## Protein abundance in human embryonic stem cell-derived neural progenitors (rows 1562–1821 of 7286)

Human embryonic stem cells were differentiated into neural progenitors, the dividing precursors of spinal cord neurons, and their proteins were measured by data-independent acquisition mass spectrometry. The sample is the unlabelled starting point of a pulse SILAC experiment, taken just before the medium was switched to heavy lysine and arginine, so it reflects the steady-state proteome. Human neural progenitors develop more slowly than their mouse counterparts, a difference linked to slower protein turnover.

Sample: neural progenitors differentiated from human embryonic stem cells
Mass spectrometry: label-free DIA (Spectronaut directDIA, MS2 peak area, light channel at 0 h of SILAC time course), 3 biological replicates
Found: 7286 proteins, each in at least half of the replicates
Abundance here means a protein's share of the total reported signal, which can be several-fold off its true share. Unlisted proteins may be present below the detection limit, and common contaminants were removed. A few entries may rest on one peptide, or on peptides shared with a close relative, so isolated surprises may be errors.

Rank	Gene name	Protein name	Share (ppm)
1562	PFDN6	Prefoldin subunit 6	110
1563	LIG3	DNA ligase 3	110
1564	COPE	Coatomer subunit epsilon	110
1565	PPAT	Amidophosphoribosyltransferase	110
1566	CEBPZ	CCAAT/enhancer-binding protein zeta	110
1567	MRPS34	Small ribosomal subunit protein mS34	110
1568	SYPL1	Synaptophysin-like protein 1	110
1569	PDCD10	Programmed cell death protein 10	110
1570	GINS4	DNA replication complex GINS protein SLD5	110
1571	RPRD1A	Regulation of nuclear pre-mRNA domain-containing protein 1A	110
1572	GGH	Gamma-glutamyl hydrolase	110
1573	ATOX1	Copper transport protein ATOX1	110
1574	ATXN7L3B	Ataxin-7-like protein 3B	100
1575	KDM3B	Lysine-specific demethylase 3B	100
1576	GSS	Glutathione synthetase	100
1577	PRPS2	Ribose-phosphate pyrophosphokinase 2	100
1578	ACOT13	Acyl-coenzyme A thioesterase 13	100
1579	SART1	U4/U6.U5 tri-snRNP-associated protein 1	100
1580	OCIAD1	OCIA domain-containing protein 1	100
1581	MRPS2	Small ribosomal subunit protein uS2m	100
1582	ZMPSTE24	CAAX prenyl protease 1 homolog	100
1583	SRP54	Signal recognition particle subunit SRP54	100
1584	NT5DC2	5'-nucleotidase domain-containing protein 2	100
1585	FKBP8	Peptidyl-prolyl cis-trans isomerase FKBP8	100
1586	STAU1	Double-stranded RNA-binding protein Staufen homolog 1	100
1587	LRPAP1	Alpha-2-macroglobulin receptor-associated protein	100
1588	YIPF4	Protein YIPF4	100
1589	DHX30	ATP-dependent RNA helicase DHX30	100
1590	OGDH	2-oxoglutarate dehydrogenase complex component E1	100
1591	LIN28B	Protein lin-28 homolog B	100
1592	CDK7	Cyclin-dependent kinase 7	100
1593	MYG1	MYG1 exonuclease	100
1594	ECPAS	Proteasome adapter and scaffold protein ECM29	100
1595	FAF2	FAS-associated factor 2	100
1596	HAT1	Histone acetyltransferase type B catalytic subunit	100
1597	CAPNS1	Calpain small subunit 1	100
1598	TMED5	Transmembrane emp24 domain-containing protein 5	100
1599	HOXB8	Homeobox protein Hox-B8	100
1600	AGPS	Alkyldihydroxyacetonephosphate synthase, peroxisomal	100
1601	PPIF	Peptidyl-prolyl cis-trans isomerase F, mitochondrial	100
1602	SCCPDH	Saccharopine dehydrogenase-like oxidoreductase	100
1603	RCN2	Reticulocalbin-2	100
1604	CRK	Adapter molecule crk	100
1605	SPART	Spartin	100
1606	ERO1A	ERO1-like protein alpha	100
1607	CPS1	Carbamoyl-phosphate synthase [ammonia], mitochondrial	100
1608	NCLN	BOS complex subunit NCLN	100
1609	VAMP3	Vesicle-associated membrane protein 3	100
1610	POGZ	Pogo transposable element with ZNF domain	100
1611	GPHN	Gephyrin	100
1612	CKAP2	Cytoskeleton-associated protein 2	100
1613	ZC3H14	Zinc finger CCCH domain-containing protein 14	100
1614	GABARAPL2	Gamma-aminobutyric acid receptor-associated protein-like 2	100
1615	LMNA	Prelamin-A/C	100
1616	RNF2	E3 ubiquitin-protein ligase RING2	100
1617	HIBCH	3-hydroxyisobutyryl-CoA hydrolase, mitochondrial	100
1618	CELF1	CUGBP Elav-like family member 1	100
1619	NMT1	Glycylpeptide N-tetradecanoyltransferase 1	100
1620	USP39	Ubiquitin carboxyl-terminal hydrolase 39	100
1621	DIDO1	Death-inducer obliterator 1	100
1622	SMARCD3	SWI/SNF-related matrix-associated actin-dependent regulator of chromatin subfamily D member 3	100
1623	CISD2	CDGSH iron-sulfur domain-containing protein 2	100
1624	CSNK2A2	Casein kinase II subunit alpha'	100
1625	EDC4	Enhancer of mRNA-decapping protein 4	100
1626	TM9SF4	Transmembrane 9 superfamily member 4	100
1627	DYNC1LI2	Cytoplasmic dynein 1 light intermediate chain 2	100
1628	NFYC	Nuclear transcription factor Y subunit gamma	100
1629	PMPCB	Mitochondrial-processing peptidase subunit beta	100
1630	CRTAP	Cartilage-associated protein	100
1631	ZNF428	Zinc finger protein 428	100
1632	COPS7B	COP9 signalosome complex subunit 7b	100
1633	TNKS1BP1	182 kDa tankyrase-1-binding protein	100
1634	NUP160	Nuclear pore complex protein Nup160	100
1635	PMPCA	Mitochondrial-processing peptidase subunit alpha	100
1636	ZNF706	Zinc finger protein 706	100
1637	KIF4A	Chromosome-associated kinesin KIF4A	100
1638	DNAJB11	DnaJ homolog subfamily B member 11	100
1639	STAT1	Signal transducer and activator of transcription 1-alpha/beta	100
1640	PDHX	Pyruvate dehydrogenase protein X component, mitochondrial	100
1641	CAPZA2	F-actin-capping protein subunit alpha-2	100
1642	POLA1	DNA polymerase alpha catalytic subunit	100
1643	MORF4L2	Mortality factor 4-like protein 2	100
1644	CYB5B	Cytochrome b5 type B	100
1645	MRPL24	Large ribosomal subunit protein uL24m	99
1646	ASMTL	Probable bifunctional dTTP/UTP pyrophosphatase/methyltransferase protein	99
1647	TECR	Very-long-chain enoyl-CoA reductase	99
1648	YES1	Tyrosine-protein kinase Yes	99
1649	POLR2L	DNA-directed RNA polymerases I, II, and III subunit RPABC5	99
1650	RNPS1	RNA-binding protein with serine-rich domain 1	99
1651	CHD1	Chromodomain-helicase-DNA-binding protein 1	99
1652	MANF	Mesencephalic astrocyte-derived neurotrophic factor	99
1653	QTRT1	Queuine tRNA-ribosyltransferase catalytic subunit 1	99
1654	SKIC8	Superkiller complex protein 8	99
1655	SEC23IP	SEC23-interacting protein	99
1656	TRMT10C	tRNA methyltransferase 10 homolog C	99
1657	NRF1	Nuclear respiratory factor 1	98
1658	CRYZ	Quinone oxidoreductase	98
1659	CARHSP1	Calcium-regulated heat-stable protein 1	98
1660	TNFAIP8L3	Tumor necrosis factor alpha-induced protein 8-like protein 3	98
1661	BRD4	Bromodomain-containing protein 4	98
1662	MRPS23	Small ribosomal subunit protein mS23	98
1663	MTA3	Metastasis-associated protein MTA3	98
1664	UNC119B	Protein unc-119 homolog B	98
1665	AAAS	Aladin	98
1666	YAP1	Transcriptional coactivator YAP1	98
1667	GNS	N-acetylglucosamine-6-sulfatase	98
1668	PNPT1	Polyribonucleotide nucleotidyltransferase 1, mitochondrial	98
1669	DAPK3	Death-associated protein kinase 3	98
1670	PIR	Pirin	98
1671	KPNA1	Importin subunit alpha-5	97
1672	TIMM8B	Mitochondrial import inner membrane translocase subunit Tim8 B	97
1673	GRWD1	Glutamate-rich WD repeat-containing protein 1	97
1674	LSM14A	Protein LSM14 homolog A	97
1675	COPS5	COP9 signalosome complex subunit 5	97
1676	CCDC6	Coiled-coil domain-containing protein 6	97
1677	SACM1L	Phosphatidylinositol-3-phosphatase SAC1	97
1678	NECTIN2	Nectin-2	97
1679	PBRM1	Protein polybromo-1	97
1680	DCPS	m7GpppX diphosphatase	97
1681	EIF2B1	Translation initiation factor eIF2B subunit alpha	97
1682	SCRN1	Secernin-1	97
1683	PRKAR1A	cAMP-dependent protein kinase type I-alpha regulatory subunit	97
1684	EEA1	Early endosome antigen 1	97
1685	RTF1	RNA polymerase-associated protein RTF1 homolog	97
1686	FKBP5	Peptidyl-prolyl cis-trans isomerase FKBP5	97
1687	CMPK1	UMP-CMP kinase	97
1688	DDX47	Probable ATP-dependent RNA helicase DDX47	97
1689	HEATR1	HEAT repeat-containing protein 1	97
1690	ASRGL1	Isoaspartyl peptidase/L-asparaginase	96
1691	PRPF3	U4/U6 small nuclear ribonucleoprotein Prp3	96
1692	MOB4	MOB-like protein phocein	96
1693	SCAF4	SR-related and CTD-associated factor 4	96
1694	MEIS1	Homeobox protein Meis1	96
1695	ADNP	Activity-dependent neuroprotector homeobox protein	96
1696	AKR7A2	Aflatoxin B1 aldehyde reductase member 2	96
1697	CARS1	Cysteine--tRNA ligase, cytoplasmic	96
1698	CAB39	Calcium-binding protein 39	96
1699	SMC2	Structural maintenance of chromosomes protein 2	96
1700	SLC16A1	Monocarboxylate transporter 1	96
1701	USO1	General vesicular transport factor p115	96
1702	RPAP1	RNA polymerase II-associated protein 1	95
1703	NRM	Nurim	95
1704	SKIC2	Superkiller complex protein 2	95
1705	POU2F1	POU domain, class 2, transcription factor 1	95
1706	GNA11	Guanine nucleotide-binding protein subunit alpha-11	95
1707	NACC1	Nucleus accumbens-associated protein 1	95
1708	FLYWCH2	FLYWCH family member 2	95
1709	MOSPD2	Motile sperm domain-containing protein 2	95
1710	CSK	Tyrosine-protein kinase CSK	95
1711	ILK	Scaffold protein ILK	95
1712	NDUFC2	NADH dehydrogenase [ubiquinone] 1 subunit C2	95
1713	RPS17	Small ribosomal subunit protein eS17	95
1714	RSF1	Remodeling and spacing factor 1	95
1715	CHD7	Chromodomain-helicase-DNA-binding protein 7	95
1716	SMNDC1	Survival of motor neuron-related-splicing factor 30	94
1717	KIF11	Kinesin-like protein KIF11	94
1718	MRPL44	Large ribosomal subunit protein mL44	94
1719	LONP1	Lon protease homolog, mitochondrial	94
1720	RAB10	Ras-related protein Rab-10	94
1721	DRG2	Developmentally-regulated GTP-binding protein 2	94
1722	GPD2	Glycerol-3-phosphate dehydrogenase, mitochondrial	94
1723	PDS5A	Sister chromatid cohesion protein PDS5 homolog A	94
1724	NEK9	Serine/threonine-protein kinase Nek9	94
1725	MCMBP	Mini-chromosome maintenance complex-binding protein	94
1726	IARS2	Isoleucine--tRNA ligase, mitochondrial	94
1727	SMCHD1	Structural maintenance of chromosomes flexible hinge domain-containing protein 1	94
1728	NT5C2	Cytosolic purine 5'-nucleotidase	94
1729	GINS2	DNA replication complex GINS protein PSF2	94
1730	NUP88	Nuclear pore complex protein Nup88	93
1731	MRPL47	Large ribosomal subunit protein uL29m	93
1732	PFDN5	Prefoldin subunit 5	93
1733	SLTM	SAFB-like transcription modulator	93
1734	AQR	RNA helicase aquarius	93
1735	STAG2	Cohesin subunit SA-2	93
1736	POLR2D	DNA-directed RNA polymerase II subunit RPB4	93
1737	NOVA1	RNA-binding protein Nova-1	93
1738	CHCHD2	Coiled-coil-helix-coiled-coil-helix domain-containing protein 2	93
1739	TXNDC9	Thioredoxin domain-containing protein 9	93
1740	DUSP3	Dual specificity protein phosphatase 3	93
1741	MRPL23	Large ribosomal subunit protein uL23m	93
1742	ARHGEF2	Rho guanine nucleotide exchange factor 2	93
1743	SMARCA1	SWI/SNF-related matrix-associated actin-dependent regulator of chromatin subfamily A member 1	93
1744	HINT2	Adenosine 5'-monophosphoramidase HINT2	93
1745	CELSR1	Cadherin EGF LAG seven-pass G-type receptor 1	93
1746	ARHGAP1	Rho GTPase-activating protein 1	93
1747	YTHDF2	YTH domain-containing family protein 2	93
1748	TUBA1C	Tubulin alpha-1C chain	93
1749	DSG2	Desmoglein-2	93
1750	NAE1	NEDD8-activating enzyme E1 regulatory subunit	93
1751	PRRC2A	Protein PRRC2A	93
1752	NUCB1	Nucleobindin-1	93
1753	AP3S1	AP-3 complex subunit sigma-1	93
1754	RAP1GDS1	Rap1 GTPase-GDP dissociation stimulator 1	92
1755	NELFB	Negative elongation factor B	92
1756	CGGBP1	CGG triplet repeat-binding protein 1	92
1757	ABI2	Abl interactor 2	92
1758	CCDC90B	Coiled-coil domain-containing protein 90B, mitochondrial	92
1759	SEC23A	Protein transport protein Sec23A	92
1760	DLGAP4	Disks large-associated protein 4	92
1761	PTPN1	Tyrosine-protein phosphatase non-receptor type 1	92
1762	LMCD1	LIM and cysteine-rich domains protein 1	92
1763	FLOT2	Flotillin-2	92
1764	SRPRA	Signal recognition particle receptor subunit alpha	92
1765	TIPRL	TIP41-like protein	92
1766	SLC35A4	SLC35A4 upstream open reading frame protein	92
1767	RAB34	Ras-related protein Rab-34	92
1768	PRIM1	DNA primase small subunit	91
1769	ARL6IP1	ADP-ribosylation factor-like protein 6-interacting protein 1	91
1770	TJP1	Tight junction protein 1	91
1771	BOP1	Ribosome biogenesis protein BOP1	91
1772	GHITM	Growth hormone-inducible transmembrane protein	91
1773	PSMF1	Proteasome inhibitor PI31 subunit	91
1774	RRS1	Ribosome biogenesis regulatory protein homolog	91
1775	SEC63	Translocation protein SEC63 homolog	91
1776	SUCLG1	Succinate--CoA ligase [ADP/GDP-forming] subunit alpha, mitochondrial	91
1777	NRDC	Nardilysin	91
1778	YY1	Transcriptional repressor protein YY1	91
1779	VBP1	Prefoldin subunit 3	91
1780	NTPCR	Cancer-related nucleoside-triphosphatase	91
1781	NADK2	NAD kinase 2, mitochondrial	91
1782	TRIM24	Transcription intermediary factor 1-alpha	91
1783	ATP5MK	ATP synthase F(0) complex subunit k, mitochondrial	90
1784	NKX6-1	Homeobox protein Nkx-6.1	90
1785	IVD	Isovaleryl-CoA dehydrogenase, mitochondrial	90
1786	C1D	Nuclear nucleic acid-binding protein C1D	90
1787	ACBD7	Acyl-CoA-binding domain-containing protein 7	90
1788	BOD1	Biorientation of chromosomes in cell division protein 1	90
1789	TPP1	Tripeptidyl-peptidase 1	90
1790	MRPS31	Small ribosomal subunit protein mS31	90
1791	SUGP2	SURP and G-patch domain-containing protein 2	90
1792	RIC8A	Chaperone Ric-8A	90
1793	COLGALT1	Procollagen galactosyltransferase 1	90
1794	GCSH	Glycine cleavage system H protein, mitochondrial	90
1795	NUP155	Nuclear pore complex protein Nup155	90
1796	ZNF280C	Zinc finger protein 280C	89
1797	ARID3A	AT-rich interactive domain-containing protein 3A	89
1798	NOMO2	BOS complex subunit NOMO2	89
1799	MDC1	Mediator of DNA damage checkpoint protein 1	89
1800	EXOC4	Exocyst complex component 4	89
1801	NUP54	Nucleoporin p54	89
1802	NAXE	NAD(P)H-hydrate epimerase	89
1803	TIMM13	Mitochondrial import inner membrane translocase subunit Tim13	89
1804	MRPS22	Small ribosomal subunit protein mS22	89
1805	GCDH	Glutaryl-CoA dehydrogenase, mitochondrial	89
1806	PTRHD1	Putative peptidyl-tRNA hydrolase PTRHD1	89
1807	PALS2	Protein PALS2	89
1808	CD63	CD63 antigen	89
1809	ALDH16A1	Aldehyde dehydrogenase family 16 member A1	89
1810	CCDC47	PAT complex subunit CCDC47	89
1811	PLIN3	Perilipin-3	88
1812	THOP1	Thimet oligopeptidase	88
1813	PSRC1	Proline/serine-rich coiled-coil protein 1	88
1814	METAP1	Methionine aminopeptidase 1	88
1815	EHMT1	Histone-lysine N-methyltransferase EHMT1	88
1816	FRG1	Protein FRG1	88
1817	SPCS2	Signal peptidase complex subunit 2	88
1818	MFAP1	Microfibrillar-associated protein 1	88
1819	ALDH3A2	Aldehyde dehydrogenase family 3 member A2	88
1820	GATAD2A	Transcriptional repressor p66-alpha	88
1821	SIN3A	Paired amphipathic helix protein Sin3a	88